# Clostridioides difficile jag (RNA-binding protein KhpB)

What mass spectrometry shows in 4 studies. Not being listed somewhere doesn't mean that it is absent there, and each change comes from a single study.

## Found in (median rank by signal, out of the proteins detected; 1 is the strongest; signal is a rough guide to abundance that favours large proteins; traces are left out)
- cultured cells [#400 of 1600 (3 studies, 250 to 710)]
- cultured cells (Clostridioides difficile with Agathobacter rectalis) [#790 of 1700 (1 study)]

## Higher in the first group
- spores vs vegetative cells, in spores of Clostridioides difficile 630 vs vegetative cells of Clostridioides difficile 630 grown in culture: 2.1-fold (n=3)